**Esrra (Steroid hormone receptor ERR1) in Mus musculus**

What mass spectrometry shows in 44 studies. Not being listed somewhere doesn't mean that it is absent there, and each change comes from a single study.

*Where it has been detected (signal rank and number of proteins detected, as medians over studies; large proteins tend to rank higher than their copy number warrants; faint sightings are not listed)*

* heart; #3200 of 5800 (2 studies, 1800 to 4600)
* intestinal epithelial cells; #3800 of 7300 (1 study)
* muscle stem cells; #3800 of 6900 (1 study)
* ileum; #3800 of 6100 (1 study)
* colon epithelium (Mus musculus with Citrobacter rodentium); #4000 of 6300 (1 study)
* proximal colon; #3900 of 5900 (1 study)
* distal colon; #3900 of 6000 (1 study)
* liver; #4300 of 6900 (8 studies, middle half 3200 to 5300)
* spinal cord stem cell cultures; #4600 of 7700 (1 study)
* brown adipose tissue; #4700 of 7900 (1 study)
* colon epithelial cells; #4400 of 6800 (1 study)
* cerebellum; #4300 of 6500 (2 studies, 4100 to 4500)
* microglia; #4400 of 7000 (1 study)
* intestine; #5100 of 8000 (1 study)
* hepatoma cells; #5500 of 8600 (1 study)
* colon; #6100 of 9400 (2 studies, 5900 to 6400)
* spinal cord macrophages; #5800 of 8400 (1 study)

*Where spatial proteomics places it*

* nucleus; liver

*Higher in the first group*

* TLR9 ligand added vs none, in wild-type B cells stimulated with anti-IgM and anti-CD40 [splenic CD23+ B cells from mice, purified and stimulated in vitro]: 1.3× (n=4)
* 4 weeks vs 1 week of age [brain of C57BL/6J mice]: 1.7× (n=9)
* FOXK1 overexpression vs empty vector, both activated with CD3/CD28 for 48 h [primary CD4+ T cells from mice transduced with a Foxk1 vector vs primary CD4+ T cells from mice transduced with an empty vector]: 2× (n=4)
* CD3/CD28 activation for 24 h vs non-stimulated, empty vector [primary CD4+ T cells from mice transduced with an empty vector]: 1.9× (n=4)
* CD3/CD28 activation for 48 h vs non-stimulated, empty vector [primary CD4+ T cells from mice transduced with an empty vector]: 2.1× (n=4)
* CD3/CD28 stimulation for 48 h vs not stimulated, Foxk1 knockout [CD8+ T cells from wild-type mice]: 2.5× (n=4)
* CYLD-deficient vs wild-type, day 4 of reprogramming [mouse embryonic fibroblasts and early iPSC colonies during reprogramming with Yamanaka factors]: quantified only in KO day 4 (n=3)
* Foxn1 overexpression vs GFP control, both in normoxia [cultured mouse keratinocytes co-cultured with dermal fibroblasts]: 6×
* Foxn1 overexpression vs GFP control, both in hypoxia [cultured mouse keratinocytes co-cultured with dermal fibroblasts]: 7.3×
* 4 weeks vs 1 week of age [kidney of C57BL/6J mice]: 1.6× (n=10)
* Ndufs4 knockout vs non-targeting control [allograft tumors of mouse melanoma cells grown in C57BL/6 mice]: 1.9× (n=4)

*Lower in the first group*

* LPS and IL-4 (24 h) vs naive [CD19+ B cells sorted from lymph nodes of adult C57BL/6 mice]: 1.6× (n=3)
* anti-CD40 (40 h) vs naive [B cells purified from lymph nodes of adult C57BL/6 mice]: 3.2× (n=3)
* anti-CD40 + IL-4 (40 h) vs naive [B cells purified from lymph nodes of adult C57BL/6 mice]: 2.3× (n=3)
* anti-IgM (40 h) vs naive [B cells purified from lymph nodes of adult C57BL/6 mice]: 2.4× (n=3)
* anti-IgM + anti-CD40 (40 h) vs naive [B cells purified from lymph nodes of adult C57BL/6 mice]: 1.5× (n=3)
* 8 weeks vs 4 weeks of age [brain of C57BL/6J mice]: 1.7× (n=10)
* C. rodentium-attached vs non-attached cells, wild-type infection at 6 dpi [EpCAM+ colonic epithelial cells sorted from distal colon of C57BL/6 mice]: 1.3× (n=3)
* NMDA-induced chemical LTD vs untreated [primary cortical neurons cultured from E16.5 C57BL/6 mouse embryos]: 1.4× (n=4)
* Pam3CSK4 (100 ng/mL, 6 h) vs untreated [immortalized bone-marrow-derived macrophages from mice]: 1.8× (n=3)
* sepsis-associated acute kidney injury vs sepsis without kidney injury, both 24 h after LPS [kidney of adult male C57BL/6 mice]: 1.9× (n=6)
* Pkp2 conditional knockout vs control [right ventricle of mice]: 1.4× (n=5)
* cold (5 °C) vs thermoneutral (30 °C), 3 weeks [subcutaneous white adipose tissue of male C57BL/6J mice]: 1.5× (n=5)

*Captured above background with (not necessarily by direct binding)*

* HA-IKZF1 wild-type pull-down vs control cells pull-down [anti-HA pull-downs from mouse B3 pre-B cells]: quantified only in IKZF1 wild type (n=3)
* anti-ESRRB IP vs control antibody IP, asynchronous cells [control-antibody and anti-ESRRB chromatin immunoprecipitates from crosslinked mouse E14 embryonic stem cells]: quantified only in Asyn ESRRB IP (n=3)
* PROX1 pull-down vs control IgG [anti-PROX1 and control IgG chromatin pull-downs from crosslinked nuclear extracts of liver of adult C57BL/6N mice]: 2.6× (n=4)

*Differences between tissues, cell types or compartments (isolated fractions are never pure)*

* kidney vs liver, ZT7 [Mus musculus nuclear extract]: 1.6× lower (n=3)
* lung vs liver, ZT7 [Mus musculus nuclear extract]: quantified only in Liver ZT7 (n=3)

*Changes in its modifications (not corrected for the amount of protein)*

* S19 phosphorylation (O08580): ruxolitinib and EPO vs EPO alone, wild-type JAK2 [mouse Ba/F3 pro-B cells expressing JAK2]: 1.6× higher (n=4)
* S19 and/or S22 phosphorylation (O08580): TNF vs untreated, both unstimulated [mouse 3T3-L1 adipocytes differentiated in culture]: 2.9× lower (n=4)
* S22 phosphorylation (O08580): ruxolitinib and EPO vs EPO alone, wild-type JAK2 [mouse Ba/F3 pro-B cells expressing JAK2]: 1.7× higher (n=4)
* T29 phosphorylation (O08580): chronic insulin vs untreated, both insulin-stimulated [mouse 3T3-L1 adipocytes differentiated in culture]: 4.8× lower (n=4)